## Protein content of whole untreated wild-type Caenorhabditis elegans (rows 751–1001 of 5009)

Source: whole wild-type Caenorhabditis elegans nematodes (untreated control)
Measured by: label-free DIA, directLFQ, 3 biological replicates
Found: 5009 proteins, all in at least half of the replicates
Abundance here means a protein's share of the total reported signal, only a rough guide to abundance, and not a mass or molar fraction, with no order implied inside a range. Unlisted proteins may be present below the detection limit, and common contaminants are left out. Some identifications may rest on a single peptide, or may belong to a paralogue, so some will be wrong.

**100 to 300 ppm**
4D656 (Endoplasmic reticulum transmembrane protein) [G5EBI0]; aagr-2 (P-type domain-containing protein) [Q21750]; acdh-11 (Acyl-CoA dehydrogenase family member 11) [Q9XWZ2]; acdh-13 (Acyl-CoA dehydrogenase family member 9, mitochondrial) [H2KYN3]; acdh-7 (Medium-chain specific acyl-CoA dehydrogenase, mitochondrial) [Q22781]; acnA (Aconitate hydratase A) [P25516]; acs-1 (Medium-chain acyl-CoA ligase ACSF2, mitochondrial) [Q9UAV8]; adh-1 (Alcohol dehydrogenase 1) [Q17334]; akap-1 (KH domain-containing protein akap-1) [Q09285]; ama-1 (DNA-directed RNA polymerase II subunit RPB1) [P16356]; apb-1 (AP complex subunit beta) [Q9N4F3]; app-1 (Xaa-Pro aminopeptidase app-1) [O44750]; apy-1 (Apyrase apy-1) [Q19202]; arf-5 (ADP-ribosylation factor) [G5EFK4]; asp-13 (Peptidase A1 domain-containing protein) [Q22972]; asp-2 (Peptidase A1 domain-containing protein) [Q86NE0]; asp-3 (Aspartic protease 3) [P55956]; asp-5 (Peptidase A1 domain-containing protein) [O01532]; atic-1 (Bifunctional purine biosynthesis protein ATIC) [Q95QQ4]; atln-1 (GB1/RHD3-type G domain-containing protein) [Q9BMU4]; B0272.3 (Probable 3-hydroxyacyl-CoA dehydrogenase B0272.3) [P41938]; B0395.3 (Choline/carnitine acyltransferase domain-containing protein) [Q17499]; bckd-1b (2-oxoisovalerate dehydrogenase subunit beta, mitochondrial) [Q93619]; C07D8.6 (NADP-dependent oxidoreductase domain-containing protein) [P91020]; C15H9.9 (Protein sleepless) [Q18032].
C18A3.3 (Probable rRNA-processing protein EBP2 homolog) [Q09958]; C18B2.3 (Uncharacterized protein) [Q18074]; C18B2.5 (G domain-containing protein) [H2KYV3]; C29F5.1 (START domain-containing protein) [Q18310]; C36A4.4 (Probable UDP-N-acetylglucosamine pyrophosphorylase) [Q18493]; C37C3.2 (Eukaryotic translation initiation factor 5) [Q22918]; cas-1 (C-CAP/cofactor C-like domain-containing protein) [Q95YA9]; cbd-1 (Chitin-binding domain protein cbd-1) [O45599]; ccdc-47 (PAT complex subunit CCDC47) [Q23382]; CELE_F20G2.2 (DeHydrogenases, Short chain) [Q93545]; CELE_F21C10.9 (N-acetyltransferase domain-containing protein) [Q19661]; CELE_F21D5.7 (Signal recognition particle 54 kDa protein) [G5EE80]; CELE_F32D8.12 (D-lactate dehydrogenase (cytochrome)) [Q8I4K2]; CELE_F35G12.12 (26S proteasome non-ATPase regulatory subunit 5) [Q20058]; CELE_F42A10.5 (Protein CDV3 homolog) [Q20310]; CELE_F46C5.9 (WD_REPEATS_REGION domain-containing protein) [G5EFD7]; CELE_F55H12.4 (DB domain-containing protein) [P90889]; CELE_K09E2.3 (DUF1513 domain-containing protein) [Q21392]; CELE_R03G8.1 (Uncharacterized protein) [Q21671]; CELE_R04F11.2 (ATP synthase F(0) complex subunit e, mitochondrial) [Q21732]; CELE_R13A1.3 (BTB domain-containing protein) [Q21975]; CELE_T02H6.11 (Cytochrome b-c1 complex subunit 7) [Q9N5E4]; CELE_T05H10.1 (Ubiquitin carboxyl-terminal hydrolase 47) [Q22240]; CELE_T21H3.1 (Fungal lipase-type domain-containing protein) [H2KZV5]; CELE_VF13D12L.3 (Malate dehydrogenase) [G5EDW8].
CELE_Y71H2AM.11 (Peptidase M20 dimerisation domain-containing protein) [Q9BL46]; CELE_Y7A5A.1 (Delta(24)-sterol reductase) [Q9XVZ2]; CELE_ZK1058.9 (Uncharacterized protein) [C9IY21]; CELE_ZK1307.8 (Glucosidase 2 subunit beta) [G5EC87]; CELE_ZK1320.9 (Acetyl-CoA hydrolase) [Q09657]; CELE_ZK829.7 (Enoyl reductase (ER) domain-containing protein) [Q23624]; cest-25 (Carboxylesterase type B domain-containing protein) [Q9BL43]; cisd-1 (CDGSH iron-sulfur domain-containing protein 2 homologue) [A7LPG5]; clec-63 (C-type LECtin) [O45444]; cnx-1 (Calnexin) [P34652]; col-143 (Nematode cuticle collagen N-terminal domain-containing protein) [O17038]; cope-1 (Coatomer subunit epsilon) [O62246]; cpn-1 (CPN-1) [G5EFB5]; cpz-2 (cathepsin X) [P92005]; ctl-1/ctl-2 (Catalase-2) [O61235]; ctl-2 (Peroxisomal catalase 1) [Q27487]; cul-1 (Cullin-1) [Q17389]; daf-31 (N-alpha-acetyltransferase daf-31) [O61219]; dao-3 (C-1-tetrahydrofolate synthase, cytoplasmic) [Q21285]; ddx-15 (Pre-mRNA-splicing factor ATP-dependent RNA helicase ddx-15) [Q20875]; ddx-27 (RNA helicase) [Q95XM9]; decr-1.1 (Uncharacterized oxidoreductase F53C11.3) [Q93761]; dhs-12 (NAD(P)-binding protein) [G5EG13]; dhs-13 (DeHydrogenases, Short chain) [O16619]; dhs-3 (Protein dhs-3) [A5JYX5].
djr-1.1 (Glutathione-independent glyoxalase DJR-1.1) [P90994]; dnj-13 (DnaJ homolog subfamily B member 13) [Q20774]; dnj-19 (DNaJ domain (Prokaryotic heat shock protein)) [O16303]; dnj-29 (J domain-containing protein) [Q9U1V9]; dpf-5 (acylaminoacyl-peptidase) [Q9TYX1]; dpy-11 (Thioredoxin-related transmembrane protein 1) [G5EC91]; drp-1 (Dynamin-1-like protein drp-1) [Q8WQC9]; ech-4 (Delta(3),Delta(2)-enoyl-CoA isomerase) [Q09603]; ech-5 (Enoyl-CoA hydratase, mitochondrial) [O45106]; eftu-2 (Tr-type G domain-containing protein) [Q23463]; eif-1.a (Eukaryotic translation initiation factor 4C) [Q9TXU7]; eif-3.F (Eukaryotic translation initiation factor 3 subunit F) [Q18967]; eif-3.G (Eukaryotic translation initiation factor 3 subunit G) [Q19706]; emb-4 (Intron-binding protein aquarius) [Q9U1Q7]; emb-9 (Collagen alpha-1(IV) chain) [P17139]; F07F6.4 (Uncharacterized protein F07F6.4) [Q09531]; F09B12.3 (Putative phospholipase B-like 2) [O62146]; F27D4.4 (Zinc finger CCCH domain-containing protein 15 homolog) [Q93618]; F44E2.8 (Uncharacterized protein F44E2.8) [P34438]; F49C12.11 (Translation machinery-associated protein 7 homolog) [Q20588]; F54D5.7 (Probable glutaryl-CoA dehydrogenase, mitochondrial) [Q20772]; fard-1 (Fatty acyl-CoA reductase) [Q9TZL9]; fat-1 (Omega-3 fatty acid desaturase fat-1) [Q9NEQ0]; fkb-1 (peptidylprolyl isomerase) [Q20107]; folt-2 (Folate-like transporter 2) [O45166].
frm-1 (Moesin/ezrin/radixin homolog 1) [G5EEG8]; fubl-2 (K Homology domain-containing protein) [Q23487]; gale-1 (UDP-glucose 4-epimerase) [Q564Q1]; gld-1 (Female germline-specific tumor suppressor gld-1) [Q17339]; glh-4 (ATP-dependent RNA helicase glh-4) [O76743]; gly-8 (Probable N-acetylgalactosaminyltransferase 8) [O45293]; goa-1 (Guanine nucleotide-binding protein G(o) subunit alpha) [P51875]; got-2.1 (Aspartate aminotransferase) [O01804]; gpb-1 (Guanine nucleotide-binding protein subunit beta-1) [P17343]; gsk-3 (Glycogen synthase kinase-3) [Q9U2Q9]; gsnl-1 (Gelsolin-like protein 1) [Q21253]; gst-36 (Probable glutathione S-transferase gst-36) [Q09607]; haao-1 (3-hydroxyanthranilate 3,4-dioxygenase) [Q19341]; haf-9 (ABC-type antigen peptide transporter) [O44897]; haly-1 (Histidine ammonia-lyase) [Q20502]; hmg-12 (High mobility group protein hmg-12) [G5EDQ2]; hpo-18 (ATP synthase subunit epsilon, mitochondrial) [O16298]; hrde-1 (Argonaute protein hrde-1) [Q09249]; hsp-43 (SHSP domain-containing protein) [B0M0L8]; hsr-9 (Protein hsr-9) [Q7JKP6]; idh-2 (Isocitrate dehydrogenase [NADP]) [O17643]; idhb-1 (Probable isocitrate dehydrogenase [NAD] subunit beta, mitochondrial) [Q93353]; ifd-2 (Intermediate filament protein ifd-2) [Q19782]; ife-3 (Eukaryotic translation initiation factor 4E-3) [O61955]; ima-2 (Importin subunit alpha-2) [P91276].
jmjd-5 (JmjC domain-containing protein 5) [Q17765]; K12H4.3 (Ribosome biogenesis protein BRX1 homolog) [P34524]; K12H4.5 (Uncharacterized protein K12H4.5) [P34526]; K12H4.7 (Putative serine protease K12H4.7) [P34528]; kcc-1 (K+/Cl-Cotransporter) [S6FWN4]; kin-2 (cAMP-dependent protein kinase regulatory subunit) [P30625]; kin-3 (Casein kinase II subunit alpha) [P18334]; kynu-1 (Kynureninase) [Q18026]; lam-2 (Laminin-like protein lam-2) [Q18823]; lbp-3 (Fatty acid-binding protein homolog 3) [Q20222]; lmp-1 (LAMP family protein lmp-1) [Q11117]; lonp-1 (Lon protease homolog, mitochondrial) [O44952]; lpd-6 (Brix domain-containing protein) [O44991]; ltah-1.1 (Aminopeptidase ltah-1.1) [G5EFT4]; ltah-1.2 (Peptidase M1 leukotriene A4 hydrolase/aminopeptidase C-terminal domain-containing protein) [O44183]; maoc-1 (MaoC-like domain-containing protein) [Q19058]; maph-1.2 (Microtubule-associated protein futsch) [A9UJN7]; mca-1 (Plasma membrane calcium-transporting ATPase mca-1) [G5EFR6]; mcm-3 (DNA replication licensing factor MCM3) [Q9XVR7]; mcm-4 (DNA replication licensing factor mcm-4) [Q95XQ8]; mcm-7 (DNA replication licensing factor MCM7) [O16297]; misc-1 (Mitochondrial 2-oxoglutarate/malate carrier protein) [P90992]; moma-1 (MICOS complex subunit MIC27) [Q21154]; mppa-1 (Mitochondrial-processing peptidase subunit alpha) [Q95XN2]; mrps-35 (Small ribosomal subunit protein mS35 mitochondrial conserved domain-containing protein) [Q9NEI6].
mtss-1 (Single-stranded DNA-binding protein, mitochondrial) [P34496]; myo-5 (MYOsin heavy chain structural genes) [Q21000]; nex-1 (Annexin) [G5EEA8]; nfs-1 (cysteine desulfurase) [O61741]; npp-8 (Nucleoporin_N domain-containing protein) [Q95Y15]; nra-2 (Nicalin) [A5JYX8]; nsf-1 (Vesicle-fusing ATPase) [Q94392]; ntl-3 (Not3 domain-containing protein) [G5EFX8]; nuo-3 (NADH dehydrogenase [ubiquinone] 1 alpha subcomplex subunit 6) [O18236]; ogdh-2 (Probable 2-oxoadipate dehydrogenase complex component E1 homolog) [Q23629]; paic-1 (Probable multifunctional protein ADE2) [Q10457]; pat-10 (EF-hand domain-containing protein) [G5EF37]; pat-3 (Integrin beta pat-3) [Q27874]; pat-4 (Integrin-linked protein kinase homolog pat-4) [Q9TZC4]; pbs-3 (Proteasome subunit beta type-3) [Q23237]; pbs-6 (Proteasome subunit beta type-1) [P34286]; pcp-3 (Peptidase S28) [O02252]; pfas-1 (Probable phosphoribosylformylglycinamidine synthase) [Q19311]; pfkb-1.1 (6-phosphofructo-2-kinase domain-containing protein) [Q9N590]; pgam-5 (Serine/threonine-protein phosphatase Pgam5, mitochondrial) [Q09422]; pnp-1 (Purine nucleoside phosphorylase) [U4PSA1]; ppm-1.A (Protein phosphatase ppm-1.A) [Q19775]; ppm-1.G (Protein phosphatase ppm-1.G) [P49595]; pptr-1 (Serine/threonine-protein phosphatase 2A regulatory subunit pptr-1) [O18178]; pqn-52 (DUF1080 domain-containing protein) [G4SL51].
pqn-59 (Prion-like (glutamine/asparagine-rich) domain bearing protein pqn-59) [O61708]; pro-3 (Protein SDA1 homolog) [Q9NEU2]; prp-6 (Pre-mRNA-processing factor 6) [Q9GRZ2]; rab-6.1/rab-6.2 (Ras-related protein rab-6.1) [P34213]; rad-23 (UV excision repair protein RAD23) [Q23451]; ran-2 (Ran GTPase-activating protein 2) [P34342]; rips-1 (Methyltransferase domain-containing protein) [O01593]; rod-1 (Kinetochore-associated protein rod-1) [Q20849]; rpac-40 (DNA-directed RNA polymerases I and III subunit RPAC1) [Q9UAY9]; rpia-1 (Probable-ribose 5-phosphate isomerase) [P41994]; rpl-37.1 (Ribosomal protein L37) [O62388]; rplp-1 (Large ribosomal subunit protein P1) [P91913]; rrsr-1 (Ribosome biogenesis regulatory protein homolog) [Q9XVT0]; ruvb-1 (RuvB-like 1) [O17607]; sams-4 (Probable S-adenosylmethionine synthase 4) [P50306]; sart-3 (Spliceosome associated factor 3, U4/U6 recycling protein) [Q17430]; sax-7 (Neuroglian) [Q53U87]; scpl-4 (Mitochondrial import inner membrane translocase subunit TIM50) [Q22647]; sec-23 (Protein transport protein SEC23) [Q9U2Z1]; sftb-1 (Splicing factor 3B subunit 1 domain-containing protein) [G5EEQ8]; slc-25a10 (Mitochondrial dicarboxylate carrier) [G5EE96]; snr-2 (Probable small nuclear ribonucleoprotein-associated protein B) [P91918]; snr-3 (Probable small nuclear ribonucleoprotein Sm D1) [Q10013]; snr-4 (Probable small nuclear ribonucleoprotein Sm D2) [Q18786]; spat-2 (Protein lilliputian) [A0A1I6CM95].
spcs-2 (Signal peptidase complex subunit 2) [Q9XWW1]; spt-16 (FACT complex subunit spt-16) [Q9N5R9]; srrt-1 (Serrate RNA effector molecule homolog) [Q966L5]; stha-3 (Conserved secreted protein) [Q9XWS6]; T20B12.7 (Anamorsin homolog) [P41847]; T26C12.1 (2-hydroxyacyl-CoA lyase 2) [O61856]; taco-1 (Transcriptional regulatory protein) [Q965T4]; tag-151 (Pre-rRNA-processing protein TSR1 homolog) [Q19329]; tax-6 (Serine/threonine-protein phosphatase 2B catalytic subunit) [Q0G819]; tba-4 (Tubulin alpha chain) [G5EDD4]; tbb-1 (Tubulin beta chain) [O17921]; tcer-1 (WW domain-containing protein) [Q95PX7]; tin-44 (Probable mitochondrial import inner membrane translocase subunit tin-44) [O02161]; tmed-10 (GOLD domain-containing protein) [Q20546]; tmem-120 (Transmembrane protein 120 homolog) [O76687]; toe-1 (HEAT repeat-containing protein 1 homolog) [Q23495]; tofu-6 (Embryonic developmental protein tofu-6) [Q09293]; tomm-40 (Mitochondrial import receptor subunit TOM40 homolog) [Q18090]; tomm-70 (Mitochondrial import receptor subunit tomm-70) [Q02335]; tppp-1 (Tubulin polymerization-promoting protein homolog) [P91127]; trap-2 (Translocon-associated protein subunit beta) [Q22169]; trap-3 (Translocon-associated protein subunit gamma) [Q95XS1]; tsfm-1 (Elongation factor Ts, mitochondrial) [Q20819]; ttll-12 (Tubulin--tyrosine ligase-like protein 12) [Q09512]; ttn-1 (Titin homolog) [G4SLH0].
ttr-14 (Transthyretin-like family protein) [Q22192]; ucr-11 (Cytochrome b-c1 complex subunit 10) [Q8MXI1]; ucr-2.3 (Peptidase M16 N-terminal domain-containing protein) [Q9TZ33]; ule-5 (Uterine Lumin Expressed/locailized) [Q9XWT3]; umps-1 (Uridine 5'-monophosphate synthase) [G5EDZ2]; unc-108 (Ras-related protein Rab-2) [A0A2C9C2Y0]; unc-112 (Protein unc-112) [Q18685]; unc-43 (Calcium/calmodulin-dependent protein kinase type II) [O62305]; unc-45 (UNC-45) [G5EG62]; unc-78 (Actin-interacting protein 1) [Q11176]; usp-14 (Ubiquitin carboxyl-terminal hydrolase 14) [Q17361]; vha-19 (V-type proton ATPase subunit S1) [Q9TYW1]; vwa-8 (VWFA domain-containing protein) [Q19346]; W09H1.5 (Enoyl-[acyl-carrier-protein] reductase, mitochondrial) [O45903]; wdr-4 (tRNA (guanine-N(7)-)-methyltransferase non-catalytic subunit) [Q23232]; xdh-1 (xanthine dehydrogenase) [O17892]; xpo-1 (Importin N-terminal domain-containing protein) [Q23089]; Y43F8C.13 (Nucleoside hydrolase) [Q9XWN7]; Y48A6B.3 (Putative H/ACA ribonucleoprotein complex subunit 2-like protein) [Q9XXD4]; Y48B6A.1 (Ribosome biogenesis protein BOP1 homolog) [Q9U2A9]; Y54F10AM.8 (Putative phospholipase B-like 3) [Q9BL07]; yop-1 (Receptor expression-enhancing protein) [Q9N4G8]; zig-11 (Ig-like domain-containing protein) [Q9BPN5]; ZK512.2 (Probable ATP-dependent RNA helicase DDX55 homolog) [P34640]; ZK686.3 (Probable dolichyl-diphosphooligosaccharide--protein glycosyltransferase subunit 3) [P34669].
ztf-7 (Zinc finger protein ztf-7) [Q20448].